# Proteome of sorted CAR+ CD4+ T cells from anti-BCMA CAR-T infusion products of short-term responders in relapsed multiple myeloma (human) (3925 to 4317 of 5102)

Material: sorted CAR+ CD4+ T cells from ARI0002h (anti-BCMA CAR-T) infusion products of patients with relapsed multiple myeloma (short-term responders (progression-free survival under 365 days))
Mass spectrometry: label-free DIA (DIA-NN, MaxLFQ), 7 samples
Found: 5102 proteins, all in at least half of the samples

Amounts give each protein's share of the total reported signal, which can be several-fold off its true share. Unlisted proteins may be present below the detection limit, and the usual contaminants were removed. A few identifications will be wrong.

rank	symbol	protein	share (ppm)
3925	CSNK1E	Casein kinase I isoform epsilon	14
3926	SHKBP1	SH3KBP1-binding protein 1	14
3927	MZT2B	Mitotic-spindle organizing protein 2B	14
3928	FAM20B	Glycosaminoglycan xylosylkinase	14
3929	MYO5A	Unconventional myosin-Va	14
3930	BPHL	Serine hydrolase BPHL	14
3931	NIF3L1	NIF3-like protein 1	14
3932	STX17	Syntaxin-17	14
3933	COQ8B	Atypical kinase COQ8B, mitochondrial	14
3934	NUMB	Protein numb homolog	14
3935	RSF1	Remodeling and spacing factor 1	14
3936	USP20	Ubiquitin carboxyl-terminal hydrolase 20	14
3937	SOS1	Son of sevenless homolog 1	14
3938	MLH1	DNA mismatch repair protein Mlh1	14
3939	NSD3	Histone-lysine N-methyltransferase NSD3	14
3940	DDX28	Probable ATP-dependent RNA helicase DDX28	14
3941	PPIL3	Peptidyl-prolyl cis-trans isomerase-like 3	14
3942	PSMB6	Proteasome subunit beta type-6	14
3943	PTPN18	Tyrosine-protein phosphatase non-receptor type 18	14
3944	ELOA	Elongin-A	14
3945	IKBKG	NF-kappa-B essential modulator	14
3946	GOLGA5	Golgin subfamily A member 5	14
3947	KDM3B	Lysine-specific demethylase 3B	14
3948	MTOR	Serine/threonine-protein kinase mTOR	14
3949	RAB4A	Ras-related protein Rab-4A	14
3950	PCM1	Pericentriolar material 1 protein	14
3951	RNF181	E3 ubiquitin-protein ligase RNF181	14
3952	SARM1	NAD(+) hydrolase SARM1	14
3953	PHKG2	Phosphorylase b kinase gamma catalytic chain, liver/testis isoform	14
3954	RBMS1	RNA-binding motif, single-stranded-interacting protein 1	14
3955	MRPL16	Large ribosomal subunit protein uL16m	14
3956	SFT2D3	Vesicle transport protein SFT2C	14
3957	BECN1	Beclin-1	14
3958	BRD8	Bromodomain-containing protein 8	14
3959	TRMU	Mitochondrial tRNA-specific 2-thiouridylase 1	14
3960	WDR81	WD repeat-containing protein 81	14
3961	APAF1	Apoptotic protease-activating factor 1	14
3962	SHFL	Shiftless antiviral inhibitor of ribosomal frameshifting protein	14
3963	PRRC1	Protein PRRC1	14
3964	PXMP2	Peroxisomal membrane protein 2	14
3965	RAB19	Ras-related protein Rab-19	14
3966	TAF5L	TAF5-like RNA polymerase II p300/CBP-associated factor-associated factor 65 kDa subunit 5L	14
3967	YPEL5	Protein yippee-like 5	14
3968	RHBDD1	Rhomboid-related protein 4	14
3969	MSTO1	Protein misato homolog 1	14
3970	SZRD1	SUZ RNA-binding domain-containing	14
3971	DNAAF5	Dynein axonemal assembly factor 5	14
3972	UTP3	Something about silencing protein 10	14
3973	CC2D1A	Coiled-coil and C2 domain-containing protein 1A	14
3974	SYNGR3	Synaptogyrin-3	14
3975	PARP12	Protein mono-ADP-ribosyltransferase PARP12	14
3976	XPO6	Exportin-6	14
3977	EXOC2	Exocyst complex component 2	14
3978	NSUN4	5-cytosine rRNA methyltransferase NSUN4	14
3979	MLKL	Mixed lineage kinase domain-like protein	14
3980	RPUSD2	Pseudouridylate synthase RPUSD2	14
3981	RPRD1A	Regulation of nuclear pre-mRNA domain-containing protein 1A	14
3982	RBM45	RNA-binding protein 45	14
3983	COMMD7	COMM domain-containing protein 7	14
3984	ARID3B	AT-rich interactive domain-containing protein 3B	14
3985	NOB1	RNA-binding protein NOB1	14
3986	CYTIP	Cytohesin-interacting protein	14
3987	RNPC3	RNA-binding region-containing protein 3	14
3988	SLC35A1	CMP-sialic acid transporter	14
3989	OGFOD3	2-oxoglutarate and iron-dependent oxygenase domain-containing protein 3	14
3990	NDUFS6	NADH dehydrogenase [ubiquinone] iron-sulfur protein 6, mitochondrial	14
3991	FBXW11	F-box/WD repeat-containing protein 11	14
3992	CLN3	Battenin	14
3993	VPS26C	Vacuolar protein sorting-associated protein 26C	13
3994	COQ8A	Atypical kinase COQ8A, mitochondrial	13
3995	CCM2	Cerebral cavernous malformations 2 protein	13
3996	SETD1A	Histone-lysine N-methyltransferase SETD1A	13
3997	FXR2	RNA-binding protein FXR2	13
3998	UBE3C	Ubiquitin-protein ligase E3C	13
3999	PTDSS2	Phosphatidylserine synthase 2	13
4000	DCAF1	DDB1- and CUL4-associated factor 1	13
4001	MIPEP	Mitochondrial intermediate peptidase	13
4002	RPAP3	RNA polymerase II-associated protein 3	13
4003	ARIH2	E3 ubiquitin-protein ligase ARIH2	13
4004	ZFPL1	Zinc finger protein-like 1	13
4005	SYVN1	E3 ubiquitin-protein ligase synoviolin	13
4006	DERA	Deoxyribose-phosphate aldolase	13
4007	CCNDBP1	Cyclin-D1-binding protein 1	13
4008	PIR	Pirin	13
4009	RNF121	E3 ubiquitin ligase RNF121	13
4010	NEMF	Ribosome quality control complex subunit NEMF	13
4011	CDCA2	Cell division cycle-associated protein 2	13
4012	DCAKD	Dephospho-CoA kinase domain-containing protein	13
4013	ARFGAP1	ADP-ribosylation factor GTPase-activating protein 1	13
4014	GNPNAT1	Glucosamine 6-phosphate N-acetyltransferase	13
4015	DUSP23	Dual specificity protein phosphatase 23	13
4016	NMNAT1	Nicotinamide/nicotinic acid mononucleotide adenylyltransferase 1	13
4017	TRMT2A	tRNA (uracil-5-)-methyltransferase homolog A	13
4018	ACTR6	Actin-related protein 6	13
4019	SURF6	Surfeit locus protein 6	13
4020	PPP3CC	Serine/threonine-protein phosphatase 2B catalytic subunit gamma isoform	13
4021	USF2	Upstream stimulatory factor 2	13
4022	PUS7	Pseudouridylate synthase 7 homolog	13
4023	MYCBP2	E3 ubiquitin-protein ligase MYCBP2	13
4024	GNB1L	Guanine nucleotide-binding protein subunit beta-like protein 1	13
4025	DDAH2	Putative hydrolase DDAH2	13
4026	PYCR3	Pyrroline-5-carboxylate reductase 3	13
4027	VPS53	Vacuolar protein sorting-associated protein 53 homolog	13
4028	GPHN	Gephyrin	13
4029	CTDSP1	Carboxy-terminal domain RNA polymerase II polypeptide A small phosphatase 1	13
4030	TMED8	Protein TMED8	13
4031	IRF2BP1	Interferon regulatory factor 2-binding protein 1	13
4032	ISYNA1	Inositol-3-phosphate synthase 1	13
4033	CC2D1B	Coiled-coil and C2 domain-containing protein 1B	13
4034	SLC50A1	Sugar transporter SWEET1	13
4035	ADCY7	Adenylate cyclase type 7	13
4036	IRAK4	Interleukin-1 receptor-associated kinase 4	13
4037	VPS72	Vacuolar protein sorting-associated protein 72 homolog	13
4038	DSN1	Kinetochore-associated protein DSN1 homolog	13
4039	UFSP2	Ufm1-specific protease 2	13
4040	WIPI2	WD repeat domain phosphoinositide-interacting protein 2	13
4041	RNF20	E3 ubiquitin-protein ligase BRE1A	13
4042	TLE3	Transducin-like enhancer protein 3	13
4043	COG6	Conserved oligomeric Golgi complex subunit 6	13
4044	PAG1	Phosphoprotein associated with glycosphingolipid-enriched microdomains 1	13
4045	VPS51	Vacuolar protein sorting-associated protein 51 homolog	13
4046	FHIP2A	FHF complex subunit HOOK interacting protein 2A	13
4047	ARL2	ADP-ribosylation factor-like protein 2	13
4048	SEC24A	Protein transport protein Sec24A	13
4049	C1orf174	UPF0688 protein C1orf174	13
4050	USP11	Ubiquitin carboxyl-terminal hydrolase 11	13
4051	WBP11	WW domain-binding protein 11	13
4052	COG5	Conserved oligomeric Golgi complex subunit 5	13
4053	FASTKD2	FAST kinase domain-containing protein 2, mitochondrial	13
4054	CCNB2	G2/mitotic-specific cyclin-B2	13
4055	ARFGAP3	ADP-ribosylation factor GTPase-activating protein 3	13
4056	MPI	Mannose-6-phosphate isomerase	13
4057	IPO8	Importin-8	13
4058	TENT4B	Terminal nucleotidyltransferase 4B	13
4059	GPALPP1	GPALPP motifs-containing protein 1	13
4060	MPP1	55 kDa erythrocyte membrane protein	13
4061	ALG3	Dol-P-Man:Man(5)GlcNAc(2)-PP-Dol alpha-1,3-mannosyltransferase	13
4062	TTC27	Tetratricopeptide repeat protein 27	13
4063	CLIP1	CAP-Gly domain-containing linker protein 1	13
4064	SLC25A4	ADP/ATP translocase 1	13
4065	MTERF4	Transcription termination factor 4, mitochondrial	13
4066	SEPSECS	O-phosphoseryl-tRNA(Sec) selenium transferase	13
4067	RBMXL1	RNA binding motif protein, X-linked-like-1	13
4068	SMARCAD1	SWI/SNF-related matrix-associated actin-dependent regulator of chromatin subfamily A containing DEAD/H box 1	13
4069	RFFL	E3 ubiquitin-protein ligase rififylin	13
4070	CCND3	G1/S-specific cyclin-D3	13
4071	VPS11	Vacuolar protein sorting-associated protein 11 homolog	13
4072	HMG20A	High mobility group protein 20A	13
4073	DHX8	ATP-dependent RNA helicase DHX8	13
4074	RBM12	RNA-binding protein 12	13
4075	SAMD9	Sterile alpha motif domain-containing protein 9	13
4076	SNTB2	Beta-2-syntrophin	13
4077	STIM2	Stromal interaction molecule 2	13
4078	CYTH4	Cytohesin-4	13
4079	SIRT2	NAD-dependent protein deacetylase sirtuin-2	13
4080	GTF2E2	Transcription initiation factor IIE subunit beta	13
4081	CD37	Leukocyte antigen CD37	13
4082	SHCBP1	SHC SH2 domain-binding protein 1	13
4083	MICU2	Calcium uptake protein 2, mitochondrial	13
4084	CYB5R4	Cytochrome b5 reductase 4	13
4085	CIAO1	Probable cytosolic iron-sulfur protein assembly protein CIAO1	13
4086	DHX38	Pre-mRNA-splicing factor ATP-dependent RNA helicase PRP16	13
4087	FBXO45	F-box/SPRY domain-containing protein 1	13
4088	ERAL1	GTPase Era, mitochondrial	13
4089	ATRX	Transcriptional regulator ATRX	13
4090	THEMIS2	Protein THEMIS2	13
4091	UTP14A	U3 small nucleolar RNA-associated protein 14 homolog A	13
4092	DDX55	ATP-dependent RNA helicase DDX55	12
4093	TIMM22	Mitochondrial import inner membrane translocase subunit Tim22	12
4094	NSMAF	Protein FAN	12
4095	TJP2	Tight junction protein 2	12
4096	HS2ST1	Heparan sulfate 2-O-sulfotransferase 1	12
4097	ZNF638	Zinc finger protein 638	12
4098	TNFRSF1B	Tumor necrosis factor receptor superfamily member 1B	12
4099	NIPBL	Nipped-B-like protein	12
4100	LRRC8A	Volume-regulated anion channel subunit LRRC8A	12
4101	P2RX4	P2X purinoceptor 4	12
4102	METAP2	Methionine aminopeptidase 2	12
4103	STX10	Syntaxin-10	12
4104	IVNS1ABP	Influenza virus NS1A-binding protein	12
4105	COPS7A	COP9 signalosome complex subunit 7a	12
4106	ZGPAT	Zinc finger CCCH-type with G patch domain-containing protein	12
4107	GINS3	DNA replication complex GINS protein PSF3	12
4108	SLC19A1	Reduced folate transporter	12
4109	IRF9	Interferon regulatory factor 9	12
4110	POFUT1	GDP-fucose protein O-fucosyltransferase 1	12
4111	SLC43A3	Equilibrative nucleobase transporter 1	12
4112	PTMS	Parathymosin	12
4113	TTN	Titin	12
4114	HERC5	E3 ISG15--protein ligase HERC5	12
4115	TRIM14	Tripartite motif-containing protein 14	12
4116	RTF1	RNA polymerase-associated protein RTF1 homolog	12
4117	QRSL1	Glutamyl-tRNA(Gln) amidotransferase subunit A, mitochondrial	12
4118	ABAT	4-aminobutyrate aminotransferase, mitochondrial	12
4119	RBM19	Probable RNA-binding protein 19	12
4120	PFKFB3	6-phosphofructo-2-kinase/fructose-2,6-bisphosphatase 3	12
4121	CHTF18	Chromosome transmission fidelity protein 18 homolog	12
4122	SLC25A32	Solute carrier family 25 member 32	12
4123	MIEN1	Migration and invasion enhancer 1	12
4124	SEPTIN11	Septin-11	12
4125	COIL	Coilin	12
4126	HIRA	Protein HIRA	12
4127	GPR68	G-protein coupled receptor 68	12
4128	DOCK9	Dedicator of cytokinesis protein 9	12
4129	UEVLD	Ubiquitin-conjugating enzyme E2 variant 3	12
4130	ZC3H12D	Probable ribonuclease ZC3H12D	12
4131	RENBP	N-acylglucosamine 2-epimerase	12
4132	COG7	Conserved oligomeric Golgi complex subunit 7	12
4133	SHPK	Sedoheptulokinase	12
4134	UCKL1	Uridine-cytidine kinase-like 1	12
4135	POLE4	DNA polymerase epsilon subunit 4	12
4136	PMF1	Polyamine-modulated factor 1	12
4137	HPS6	BLOC-2 complex member HPS6	12
4138	CSNK1G2/CSNK1G3	Casein kinase I isoform gamma-2	12
4139	AKAP13	A-kinase anchor protein 13	12
4140	COG1	Conserved oligomeric Golgi complex subunit 1	12
4141	RBM41	RNA-binding protein 41	12
4142	GTPBP10	GTP-binding protein 10	12
4143	WDR44	WD repeat-containing protein 44	12
4144	BTAF1	TATA-binding protein-associated factor 172	12
4145	NOP53	Ribosome biogenesis protein NOP53	12
4146	IREB2	Iron-responsive element-binding protein 2	12
4147	MRM1	rRNA methyltransferase 1, mitochondrial	12
4148	TUT1	Speckle targeted PIP5K1A-regulated poly(A) polymerase	12
4149	DDX10	Probable ATP-dependent RNA helicase DDX10	12
4150	AGTPBP1	Cytosolic carboxypeptidase 1	12
4151	COX18	Cytochrome c oxidase assembly protein COX18, mitochondrial	12
4152	COQ6	Ubiquinone biosynthesis monooxygenase COQ6, mitochondrial	12
4153	MTF2	Metal-response element-binding transcription factor 2	12
4154	DYRK1A	Dual specificity tyrosine-phosphorylation-regulated kinase 1A	12
4155	IPO11	Importin-11	12
4156	SETX	Probable helicase senataxin	12
4157	SYF2	Pre-mRNA-splicing factor SYF2	12
4158	SPEN	Msx2-interacting protein	12
4159	COMMD6	COMM domain-containing protein 6	12
4160	ZFP91	E3 ubiquitin-protein ligase ZFP91	12
4161	GDE1	Glycerophosphodiester phosphodiesterase 1	12
4162	CLIC4	Chloride intracellular channel protein 4	12
4163	HIP1R	Huntingtin-interacting protein 1-related protein	12
4164	SLC35F3	Solute carrier family 35 member F3	12
4165	TUBB4A	Tubulin beta-4A chain	12
4166	DNAAF10	Dynein axonemal assembly factor 10	12
4167	TAB1	TGF-beta-activated kinase 1 and MAP3K7-binding protein 1	12
4168	APOBEC3D	DNA dC->dU-editing enzyme APOBEC-3D	12
4169	APTX	Aprataxin	12
4170	KCNA3	Potassium voltage-gated channel subfamily A member 3	12
4171	GPKOW	G-patch domain and KOW motifs-containing protein	12
4172	RPRD2	Regulation of nuclear pre-mRNA domain-containing protein 2	12
4173	GPATCH8	G patch domain-containing protein 8	12
4174	FLYWCH2	FLYWCH family member 2	12
4175	CHPF2	Chondroitin sulfate glucuronyltransferase	12
4176	ORAI1	Calcium release-activated calcium channel protein 1	12
4177	TNIP1	TNFAIP3-interacting protein 1	12
4178	CPD	Carboxypeptidase D	12
4179	NT5C3A	Cytosolic 5'-nucleotidase 3A	12
4180	SGSH	N-sulphoglucosamine sulphohydrolase	12
4181	RABEP2	Rab GTPase-binding effector protein 2	12
4182	SMG9	Nonsense-mediated mRNA decay factor SMG9	12
4183	SHC1	SHC-transforming protein 1	12
4184	ARPP19	cAMP-regulated phosphoprotein 19	12
4185	FURIN	Furin	12
4186	DAGLB	Diacylglycerol lipase-beta	12
4187	DHX29	ATP-dependent RNA helicase DHX29	12
4188	PSTPIP2	Proline-serine-threonine phosphatase-interacting protein 2	12
4189	SCYL2	SCY1-like protein 2	12
4190	DIP2B	Disco-interacting protein 2 homolog B	12
4191	MARCHF5	E3 ubiquitin-protein ligase MARCHF5	12
4192	NCKIPSD	NCK-interacting protein with SH3 domain	12
4193	GCH1	GTP cyclohydrolase 1	12
4194	CCDC90B	Coiled-coil domain-containing protein 90B, mitochondrial	12
4195	ATG101	Autophagy-related protein 101	12
4196	UHRF2	E3 ubiquitin-protein ligase UHRF2	12
4197	ZMAT2	Zinc finger matrin-type protein 2	12
4198	MPHOSPH8	M-phase phosphoprotein 8	12
4199	GCC2	GRIP and coiled-coil domain-containing protein 2	12
4200	UBE2O	(E3-independent) E2 ubiquitin-conjugating enzyme	12
4201	SLC12A9	Solute carrier family 12 member 9	12
4202	VPS39	Vam6/Vps39-like protein	12
4203	SLC25A42	Mitochondrial coenzyme A transporter SLC25A42	12
4204	MBD4	Methyl-CpG-binding domain protein 4	12
4205	LMO7	LIM domain only protein 7	12
4206	SLC38A9	Neutral amino acid transporter 9	12
4207	BASP1	Brain acid soluble protein 1	12
4208	TEFM	Transcription elongation factor, mitochondrial	12
4209	TMEM59	Transmembrane protein 59	12
4210	AGA	N(4)-(beta-N-acetylglucosaminyl)-L-asparaginase	12
4211	RING1	E3 ubiquitin-protein ligase RING1	12
4212	GTF2H4	General transcription factor IIH subunit 4	12
4213	PRC1	Protein regulator of cytokinesis 1	12
4214	RMND1	Required for meiotic nuclear division protein 1 homolog	12
4215	MGAT4A	Alpha-1,3-mannosyl-glycoprotein 4-beta-N-acetylglucosaminyltransferase A	12
4216	PCBD1	Pterin-4-alpha-carbinolamine dehydratase	12
4217	HDAC7	Histone deacetylase 7	12
4218	MTMR14	Phosphatidylinositol-3,5-bisphosphate 3-phosphatase MTMR14	12
4219	ZNF668	Zinc finger protein 668	12
4220	SLC25A13	Electrogenic aspartate/glutamate antiporter SLC25A13, mitochondrial	12
4221	PPP4R2	Serine/threonine-protein phosphatase 4 regulatory subunit 2	12
4222	HDAC6	Protein deacetylase HDAC6	12
4223	ABCB8	Mitochondrial potassium channel ATP-binding subunit	11
4224	SLC5A3	Sodium/myo-inositol cotransporter	11
4225	INTS14	Integrator complex subunit 14	11
4226	SYNRG	Synergin gamma	11
4227	MAP1S	Microtubule-associated protein 1S	11
4228	CD28	T-cell-specific surface glycoprotein CD28	11
4229	NEDD4	E3 ubiquitin-protein ligase NEDD4	11
4230	TERF1	Telomeric repeat-binding factor 1	11
4231	FNTB	Protein farnesyltransferase subunit beta	11
4232	SBNO1	Protein strawberry notch homolog 1	11
4233	WDR59	GATOR2 complex protein WDR59	11
4234	COX19	Cytochrome c oxidase assembly protein COX19	11
4235	UBE2R2	Ubiquitin-conjugating enzyme E2 R2	11
4236	IGSF8	Immunoglobulin superfamily member 8	11
4237	HGH1	Protein HGH1 homolog	11
4238	ABI3	ABI gene family member 3	11
4239	NOL8	Nucleolar protein 8	11
4240	NLN	Neurolysin, mitochondrial	11
4241	DCP1A	mRNA-decapping enzyme 1A	11
4242	MANBA	Beta-mannosidase	11
4243	BICD2	Protein bicaudal D homolog 2	11
4244	IL3RA	Interleukin-3 receptor subunit alpha	11
4245	ADARB1	Double-stranded RNA-specific editase 1	11
4246	CHCHD6	MICOS complex subunit MIC25	11
4247	RRAS	Ras-related protein R-Ras	11
4248	TRAPPC8	Trafficking protein particle complex subunit 8	11
4249	NAA35	N-alpha-acetyltransferase 35, NatC auxiliary subunit	11
4250	WDR24	GATOR2 complex protein WDR24	11
4251	HMGCR	3-hydroxy-3-methylglutaryl-coenzyme A reductase	11
4252	PI4K2B	Phosphatidylinositol 4-kinase type 2-beta	11
4253	CENPX	Centromere protein X	11
4254	RGS14	Regulator of G-protein signaling 14	11
4255	BLOC1S3	Biogenesis of lysosome-related organelles complex 1 subunit 3	11
4256	RNF31	E3 ubiquitin-protein ligase RNF31	11
4257	NLRX1	NLR family member X1	11
4258	ARHGEF18	Rho guanine nucleotide exchange factor 18	11
4259	KIF3B	Kinesin-like protein KIF3B	11
4260	TRIM41	E3 ubiquitin-protein ligase TRIM41	11
4261	BIRC6	Dual E2 ubiquitin-conjugating enzyme/E3 ubiquitin-protein ligase BIRC6	11
4262	AK6	Adenylate kinase isoenzyme 6	11
4263	BCCIP	BRCA2 and CDKN1A-interacting protein	11
4264	SLC26A6	Solute carrier family 26 member 6	11
4265	GMEB1	Glucocorticoid modulatory element-binding protein 1	11
4266	TCAF1	TRPM8 channel-associated factor 1	11
4267	URI1	Unconventional prefoldin RPB5 interactor 1	11
4268	LEO1	RNA polymerase-associated protein LEO1	11
4269	SUPT7L	STAGA complex 65 subunit gamma	11
4270	CHMP7	Charged multivesicular body protein 7	11
4271	CHEK2	Serine/threonine-protein kinase Chk2	11
4272	GIPC1	PDZ domain-containing protein GIPC1	11
4273	PRKX	cAMP-dependent protein kinase catalytic subunit PRKX	11
4274	SAMSN1	SAM domain-containing protein SAMSN-1	11
4275	TMF1	TATA element modulatory factor	11
4276	CENPT	Centromere protein T	11
4277	DDHD1	Phospholipase DDHD1	11
4278	PHF1	PHD finger protein 1	11
4279	GPN1	GPN-loop GTPase 1	11
4280	PTP4A1	Protein tyrosine phosphatase type IVA 1	11
4281	MTA3	Metastasis-associated protein MTA3	11
4282	CEP97	Centrosomal protein of 97 kDa	11
4283	ERCC2	General transcription and DNA repair factor IIH helicase subunit XPD	11
4284	PIP5K1A	Phosphatidylinositol 4-phosphate 5-kinase type-1 alpha	11
4285	RBM6	RNA-binding protein 6	11
4286	ZDHHC6	Palmitoyltransferase ZDHHC6	11
4287	YTHDC2	3'-5' RNA helicase YTHDC2	11
4288	WWP2	NEDD4-like E3 ubiquitin-protein ligase WWP2	11
4289	CDYL	Chromodomain Y-like protein	11
4290	NMRAL1	NmrA-like family domain-containing protein 1	11
4291	CHD1	Chromodomain-helicase-DNA-binding protein 1	11
4292	INPP4B	Inositol polyphosphate 4-phosphatase type II	11
4293	FAM76B	Protein FAM76B	11
4294	TIFA	TRAF-interacting protein with FHA domain-containing protein A	11
4295	SMIM8	Small integral membrane protein 8	11
4296	LARP4	La-related protein 4	11
4297	MT-CYB	Cytochrome b	11
4298	PPP1R12C	Protein phosphatase 1 regulatory subunit 12C	11
4299	COG8	Conserved oligomeric Golgi complex subunit 8	11
4300	EDEM1	ER degradation-enhancing alpha-mannosidase-like protein 1	11
4301	VCPIP1	Deubiquitinating protein VCPIP1	11
4302	PPM1F	Protein phosphatase 1F	11
4303	ARMH3	Armadillo-like helical domain-containing protein 3	11
4304	ZNF30	Zinc finger protein 30	11
4305	POT1	Protection of telomeres protein 1	11
4306	UQCC6	Ubiquinol-cytochrome c reductase complex assembly factor 6	11
4307	ALG11	GDP-Man:Man(3)GlcNAc(2)-PP-Dol alpha-1,2-mannosyltransferase	11
4308	CNOT6L	CCR4-NOT transcription complex subunit 6-like	11
4309	UTP25	U3 small nucleolar RNA-associated protein 25 homolog	11
4310	TRBV27	T cell receptor beta variable 27	11
4311	MED1	Mediator of RNA polymerase II transcription subunit 1	11
4312	EHBP1	EH domain-binding protein 1	11
4313	UAP1	UDP-N-acetylhexosamine pyrophosphorylase	11
4314	VPS52	Vacuolar protein sorting-associated protein 52 homolog	11
4315	TRAF2	TNF receptor-associated factor 2	11
4316	KNTC1	Kinetochore-associated protein 1	11
4317	DENND3	DENN domain-containing protein 3	11